Proteins in conditioned medium from human umbilical cord mesenchymal stem cells grown in 2D culture (rows 1–158 of 948)

Mesenchymal stem/stromal cells from human umbilical cord were grown as monolayers in flasks with 5% fetal bovine serum until nearly confluent. They were then washed and left in serum-free α-MEM for 48 hours, and this conditioned medium was collected and concentrated on 3 kDa cut-off filters. The study examined whether such secretomes can protect non-tumour breast cells and cardiomyocytes from the chemotherapy drug doxorubicin.

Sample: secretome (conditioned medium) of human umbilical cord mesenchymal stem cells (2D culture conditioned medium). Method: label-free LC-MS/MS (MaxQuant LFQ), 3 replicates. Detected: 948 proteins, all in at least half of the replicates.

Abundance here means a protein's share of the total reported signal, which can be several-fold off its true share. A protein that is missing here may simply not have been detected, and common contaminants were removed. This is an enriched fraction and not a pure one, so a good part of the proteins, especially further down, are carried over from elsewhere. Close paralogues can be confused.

* FN1 – Fibronectin [P02751]; 160000 ppm, known location: secreted and extracellular space
* COL1A1 – Collagen alpha-1(I) chain [P02452]; 66000 ppm, known location: secreted and extracellular space
* TGFBI – Transforming growth factor-beta-induced protein ig-h3 [Q15582]; 49000 ppm, known location: secreted and extracellular space
* COL1A2 – Collagen alpha-2(I) chain [P08123]; 43000 ppm, known location: secreted and extracellular space
* SPARC – SPARC [P09486]; 41000 ppm, known location: secreted and extracellular space
* POSTN – Periostin [Q15063]; 25000 ppm, known location: Golgi and secreted
* COL6A1 – Collagen alpha-1(VI) chain [P12109]; 24000 ppm, known location: secreted and extracellular space
* TIMP1 – Metalloproteinase inhibitor 1 [P01033]; 20000 ppm, known location: secreted
* VIM – Vimentin [P08670]; 19000 ppm, known location: cytoplasm and cytoskeleton
* MMP2 – 72 kDa type IV collagenase [P08253]; 19000 ppm, known location: secreted and extracellular space
* COL3A1 – Collagen alpha-1(III) chain [P02461]; 18000 ppm, known location: secreted and extracellular space
* COL6A3 – Collagen alpha-3(VI) chain [P12111]; 16000 ppm, known location: secreted and extracellular space
* THBS1 – Thrombospondin-1 [P07996]; 15000 ppm, known location: secreted and cell surface
* FBN1 – Fibrillin-1 [P35555]; 14000 ppm, known location: secreted and extracellular space
* VCAN – Versican core protein [P13611]; 13000 ppm, known location: secreted and extracellular space
* FSTL1 – Follistatin-related protein 1 [Q12841]; 13000 ppm, known location: secreted
* ACTG1 – Actin, cytoplasmic 2 [P63261]; 11000 ppm, known location: cytoplasm and cytoskeleton
* SERPINE1 – Plasminogen activator inhibitor 1 [P05121]; 11000 ppm, known location: secreted
* HSPG2 – Basement membrane-specific heparan sulfate proteoglycan core protein [P98160]; 11000 ppm, known location: secreted and extracellular space
* IGFBP7 – Insulin-like growth factor-binding protein 7 [Q16270]; 11000 ppm, known location: secreted
* B2M – Beta-2-microglobulin [P61769]; 10000 ppm, known location: secreted and cell surface
* C3 – Complement C3 [P01024]; 8100 ppm, known location: secreted and cell surface
* FLNA – Filamin-A [P21333]; 7900 ppm, known location: cytoplasm and cell cortex
* S100A6 – Protein S100-A6 [P06703]; 7500 ppm, known location: nucleus and cytoplasm
* BGN – Biglycan [P21810]; 7400 ppm, known location: secreted and extracellular space
* CALU – Calumenin [O43852]; 7400 ppm, known location: endoplasmic reticulum and Golgi
* ACTN1 – Alpha-actinin-1 [P12814]; 7000 ppm, known location: cytoplasm and cytoskeleton
* QSOX1 – Sulfhydryl oxidase 1 [O00391]; 6700 ppm, known location: Golgi and secreted
* COL5A1 – Collagen alpha-1(V) chain [P20908]; 6400 ppm, known location: secreted and extracellular space
* LGALS1 – Galectin-1 [P09382]; 6300 ppm, known location: secreted and extracellular space
* LUM – Lumican [P51884]; 6100 ppm, known location: secreted and extracellular space
* PCOLCE – Procollagen C-endopeptidase enhancer 1 [Q15113]; 5300 ppm, known location: secreted
* MYH9 – Myosin-9 [P35579]; 5300 ppm, known location: cytoplasm and cytoskeleton
* ECM1 – Extracellular matrix protein 1 [Q16610]; 5200 ppm, known location: secreted and extracellular space
* LGALS3BP – Galectin-3-binding protein [Q08380]; 4300 ppm, known location: secreted and extracellular space
* PXDN – Peroxidasin homolog [Q92626]; 4200 ppm, known location: secreted and extracellular space
* COL6A2 – Collagen alpha-2(VI) chain [P12110]; 4000 ppm, known location: secreted and extracellular space
* ENO1 – Alpha-enolase [P06733]; 4000 ppm, known location: cytoplasm and cell membrane
* IGFBP5 – Insulin-like growth factor-binding protein 5 [P24593]; 4000 ppm, known location: secreted and cytoplasm
* ALDOA – Fructose-bisphosphate aldolase A [P04075]; 3800 ppm, known location: cytoplasm and myofibril
* SPON2 – Spondin-2 [Q9BUD6]; 3800 ppm, known location: secreted and extracellular space
* PFN1 – Profilin-1 [P07737]; 3600 ppm, known location: cytoplasm and cytoskeleton
* LAMB1 – Laminin subunit beta-1 [P07942]; 3500 ppm, known location: secreted and extracellular space
* NUCB1 – Nucleobindin-1 [Q02818]; 3400 ppm, known location: Golgi and cytoplasm
* STC2 – Stanniocalcin-2 [O76061]; 3100 ppm, known location: secreted
* C1R – Complement C1r subcomponent [P00736]; 3000 ppm, known location: secreted and cell surface
* TIMP2 – Metalloproteinase inhibitor 2 [P16035]; 3000 ppm, known location: secreted
* ACTN4 – Alpha-actinin-4 [O43707]; 3000 ppm, known location: nucleus and cytoplasm
* IGFBP4 – Insulin-like growth factor-binding protein 4 [P22692]; 3000 ppm, known location: secreted
* UCHL1 – Ubiquitin carboxyl-terminal hydrolase isozyme L1 [P09936]; 3000 ppm, known location: cytoplasm and endoplasmic reticulum
* MMP1 – Interstitial collagenase [P03956]; 2900 ppm, known location: secreted and extracellular space
* SERPINH1 – Serpin H1 [P50454]; 2800 ppm, known location: endoplasmic reticulum
* PKM – Pyruvate kinase PKM [P14618]; 2700 ppm, known location: cytoplasm and nucleus
* TPM4 – Tropomyosin alpha-4 chain [P67936]; 2700 ppm, known location: cytoplasm and cytoskeleton
* YWHAZ – 14-3-3 protein zeta/delta [P63104]; 2700 ppm, known location: cytoplasm and melanosome
* P4HB – Protein disulfide-isomerase [P07237]; 2500 ppm, known location: endoplasmic reticulum and melanosome
* NID1 – Nidogen-1 [P14543]; 2400 ppm, known location: secreted and extracellular space
* LAMA2 – Laminin subunit alpha-2 [P24043]; 2400 ppm, known location: secreted and extracellular space
* CLU – Clusterin [P10909]; 2300 ppm, known location: secreted and cytoplasm
* LOXL2 – Lysyl oxidase homolog 2 [Q9Y4K0]; 2300 ppm, known location: secreted and extracellular space
* LAMC1 – Laminin subunit gamma-1 [P11047]; 2300 ppm, known location: secreted and extracellular space
* TPI1 – Triosephosphate isomerase [P60174]; 2200 ppm, known location: cytoplasm
* NID2 – Nidogen-2 [Q14112]; 2200 ppm, known location: secreted and extracellular space
* TAGLN – Transgelin [Q01995]; 2200 ppm, known location: cytoplasm
* DCN – Decorin [P07585]; 2200 ppm, known location: secreted and extracellular space
* CTSB – Cathepsin B [P07858]; 2200 ppm, known location: lysosome and melanosome
* FLNB – Filamin-B [O75369]; 2100 ppm, known location: cytoplasm and cell cortex
* PDIA3 – Protein disulfide-isomerase A3 [P30101]; 2000 ppm, known location: endoplasmic reticulum and melanosome
* PPIA – Peptidyl-prolyl cis-trans isomerase A [P62937]; 2000 ppm, known location: cytoplasm and secreted
* ANXA2/ANXA2P2 – Annexin A2 [P07355]; 2000 ppm, known location: secreted and extracellular space
* CHI3L1 – Chitinase-3-like protein 1 [P36222]; 2000 ppm, known location: secreted and extracellular space
* LAMA4 – Laminin subunit alpha-4 [Q16363]; 2000 ppm, known location: secreted and extracellular space
* COL11A1 – Collagen alpha-1(XI) chain [P12107]; 1900 ppm, known location: secreted and extracellular space
* CFL1 – Cofilin-1 [P23528]; 1900 ppm, known location: nucleus and cytoplasm
* LTBP2 – Latent-transforming growth factor beta-binding protein 2 [Q14767]; 1900 ppm, known location: secreted and extracellular space
* GAPDH – Glyceraldehyde-3-phosphate dehydrogenase [P04406]; 1800 ppm, known location: cytoplasm and cytosol
* THBS2 – Thrombospondin-2 [P35442]; 1800 ppm
* C1S – Complement C1s subcomponent [P09871]; 1800 ppm, known location: secreted and cell surface
* MSN – Moesin [P26038]; 1700 ppm, known location: cell membrane and cytoplasm
* TAGLN2 – Transgelin-2 [P37802]; 1700 ppm
* COL4A2 – Collagen alpha-2(IV) chain [P08572]; 1700 ppm, known location: secreted and extracellular space
* TKT – Transketolase [P29401]; 1700 ppm
* LDHA – L-lactate dehydrogenase A chain [P00338]; 1700 ppm, known location: cytoplasm
* IGFBP6 – Insulin-like growth factor-binding protein 6 [P24592]; 1700 ppm, known location: secreted
* AGRN – Agrin [O00468]; 1700 ppm, known location: secreted and extracellular space
* FBN2 – Fibrillin-2 [P35556]; 1600 ppm, known location: secreted and extracellular space
* COL4A1 – Collagen alpha-1(IV) chain [P02462]; 1600 ppm, known location: secreted and extracellular space
* LTBP1 – Latent-transforming growth factor beta-binding protein 1 [Q14766]; 1600 ppm, known location: secreted and extracellular space
* PAPPA – Pappalysin-1 [Q13219]; 1600 ppm, known location: secreted
* EEF2 – Elongation factor 2 [P13639]; 1500 ppm, known location: cytoplasm and nucleus
* RCN1 – Reticulocalbin-1 [Q15293]; 1500 ppm, known location: endoplasmic reticulum
* VCL – Vinculin [P18206]; 1500 ppm, known location: cell membrane and cell junction
* CALR – Calreticulin [P27797]; 1500 ppm, known location: endoplasmic reticulum and cytoplasm
* CD44 – CD44 antigen [P16070]; 1500 ppm, known location: cell membrane and cell projection
* MFGE8 – Lactadherin [Q08431]; 1400 ppm, known location: membrane and secreted
* LMNA – Prelamin-A/C [P02545]; 1400 ppm, known location: nucleus and nucleoplasm
* MDH2 – Malate dehydrogenase, mitochondrial [P40926]; 1400 ppm, known location: mitochondrion
* PLEC – Plectin [Q15149]; 1300 ppm, known location: cytoplasm and cytoskeleton
* PRDX1 – Peroxiredoxin-1 [Q06830]; 1300 ppm, known location: cytoplasm and melanosome
* COL5A2 – Collagen alpha-2(V) chain [P05997]; 1200 ppm, known location: secreted and extracellular space
* EEF1A1/EEF1A1P5 – Elongation factor 1-alpha 1 [P68104]; 1200 ppm, known location: cytoplasm and nucleus
* GDI2 – Rab GDP dissociation inhibitor beta [P50395]; 1200 ppm, known location: cytoplasm and membrane
* CST3 – Cystatin-C [P01034]; 1200 ppm, known location: secreted
* INHBA – Inhibin beta A chain [P08476]; 1200 ppm, known location: secreted
* SDF4 – 45 kDa calcium-binding protein [Q9BRK5]; 1100 ppm, known location: Golgi and cytoplasm
* COL12A1 – Collagen alpha-1(XII) chain [Q99715]; 1100 ppm, known location: secreted and extracellular space
* DKK3 – Dickkopf-related protein 3 [Q9UBP4]; 1100 ppm, known location: secreted
* CTHRC1 – Collagen triple helix repeat-containing protein 1 [Q96CG8]; 1100 ppm, known location: secreted and extracellular space
* PGAM1 – Phosphoglycerate mutase 1 [P18669]; 1100 ppm
* HSPA8 – Heat shock cognate 71 kDa protein [P11142]; 1100 ppm, known location: cytoplasm and melanosome
* CLSTN1 – Calsyntenin-1 [O94985]; 1100 ppm, known location: postsynaptic cell membrane and endoplasmic reticulum
* YWHAG – 14-3-3 protein gamma [P61981]; 1100 ppm, known location: cytoplasm and cytosol
* CXCL8 – Interleukin-8 [P10145]; 1000 ppm, known location: secreted
* SOD1 – Superoxide dismutase [Cu-Zn] [P00441]; 1000 ppm, known location: cytoplasm and nucleus
* HSPA5 – Endoplasmic reticulum chaperone BiP [P11021]; 1000 ppm, known location: endoplasmic reticulum and melanosome
* FSTL3 – Follistatin-related protein 3 [O95633]; 1000 ppm, known location: secreted and nucleus
* APP – Amyloid-beta precursor protein [P05067]; 1000 ppm, known location: cell membrane and membrane
* PLOD1 – Procollagen-lysine,2-oxoglutarate 5-dioxygenase 1 [Q02809]; 1000 ppm, known location: rough endoplasmic reticulum membrane
* S100A11 – Protein S100-A11 [P31949]; 1000 ppm, known location: cytoplasm and nucleus
* HSP90AA1 – Heat shock protein HSP 90-alpha [P07900]; 1000 ppm, known location: nucleus and cytoplasm
* ACTC1/ACTA1 – Actin, alpha cardiac muscle 1 [P68032]; 1000 ppm, known location: cytoplasm and cytoskeleton
* SH3BGRL3 – SH3 domain-binding glutamic acid-rich-like protein 3 [Q9H299]; 990 ppm, known location: cytoplasm and cytosol
* TLN1 – Talin-1 [Q9Y490]; 990 ppm, known location: cell projection and ruffle membrane
* COTL1 – Coactosin-like protein [Q14019]; 970 ppm, known location: cytoplasm and cytoskeleton
* NT5E – 5'-nucleotidase [P21589]; 970 ppm, known location: cell membrane
* XYLT1 – Xylosyltransferase 1 [Q86Y38]; 960 ppm, known location: Golgi and secreted
* CFH – Complement factor H [P08603]; 930 ppm, known location: secreted
* SPTAN1 – Spectrin alpha chain, non-erythrocytic 1 [Q13813]; 920 ppm, known location: cytoplasm and cytoskeleton
* SEMA7A – Semaphorin-7A [O75326]; 910 ppm, known location: cell membrane
* CDH2 – Cadherin-2 [P19022]; 910 ppm, known location: cell membrane and sarcolemma
* PPIB – Peptidyl-prolyl cis-trans isomerase B [P23284]; 900 ppm, known location: virion and endoplasmic reticulum
* PSAP – Prosaposin [P07602]; 890 ppm, known location: lysosome and secreted
* PLS3 – Plastin-3 [P13797]; 890 ppm, known location: cytoplasm
* GPI – Glucose-6-phosphate isomerase [P06744]; 870 ppm, known location: cytoplasm and secreted
* ANPEP – Aminopeptidase N [P15144]; 870 ppm, known location: cell membrane
* WDR1 – WD repeat-containing protein 1 [O75083]; 860 ppm, known location: cytoplasm and cytoskeleton
* VCP – Transitional endoplasmic reticulum ATPase [P55072]; 860 ppm, known location: cytoplasm and cytosol
* AKR1B1 – Aldo-keto reductase family 1 member B1 [P15121]; 840 ppm, known location: cytoplasm
* COL7A1 – Collagen alpha-1(VII) chain [Q02388]; 820 ppm, known location: secreted and extracellular space
* LDHB – L-lactate dehydrogenase B chain [P07195]; 820 ppm, known location: cytoplasm and mitochondrion
* NME2/NME2P1 – Nucleoside diphosphate kinase B [P22392]; 810 ppm, known location: cytoplasm and cell projection
* FLNC – Filamin-C [Q14315]; 810 ppm, known location: cytoplasm and membrane
* YWHAE – 14-3-3 protein epsilon [P62258]; 800 ppm, known location: nucleus and cytoplasm
* RPS27A/UBA52/UBB/… – Ubiquitin-ribosomal protein eS31 fusion protein [P62979]; 790 ppm, known location: cytoplasm and nucleus
* HNRNPA1/HNRNPA1L2 – Heterogeneous nuclear ribonucleoprotein A1 [P09651]; 790 ppm, known location: nucleus and cytoplasm
* PGK1 – Phosphoglycerate kinase 1 [P00558]; 780 ppm, known location: cytoplasm and cytosol
* GSTP1 – Glutathione S-transferase P [P09211]; 780 ppm, known location: cytoplasm and mitochondrion
* PRDX6 – Peroxiredoxin-6 [P30041]; 770 ppm, known location: cytoplasm and lysosome
* TUBA1B/TUBA4A – Tubulin alpha-1B chain [P68363]; 750 ppm, known location: cytoplasm and cytoskeleton
* CLIC1 – Chloride intracellular channel protein 1 [O00299]; 740 ppm, known location: nucleus and cytoplasm
* GSN – Gelsolin [P06396]; 730 ppm, known location: cytoplasm and cytoskeleton
* PEBP1 – Phosphatidylethanolamine-binding protein 1 [P30086]; 730 ppm, known location: cytoplasm
* NUCB2 – Nucleobindin-2 [P80303]; 710 ppm, known location: Golgi and membrane
* GREM1 – Gremlin-1 [O60565]; 710 ppm, known location: secreted
* ANXA5 – Annexin A5 [P08758]; 700 ppm
* YWHAB – 14-3-3 protein beta/alpha [P31946]; 690 ppm, known location: cytoplasm and melanosome
* CD248 – Endosialin [Q9HCU0]; 680 ppm, known location: membrane
* IL6 – Interleukin-6 [P05231]; 670 ppm, known location: secreted

Extracellular matrix proteins lead the list: fibronectin, type I, III, V and VI collagens, TGFBI, SPARC, periostin, fibrillin-1, versican and perlecan, as expected for a stromal, fibroblast-like cell. Matrix remodelling and growth-factor regulation are also well represented, with MMP2, TIMP1 and TIMP2, PAI-1 and several IGF-binding proteins. Cytoplasmic proteins such as vimentin, actin, filamin-A and glycolytic enzymes are also present, probably released from cells that lysed or died during conditioning.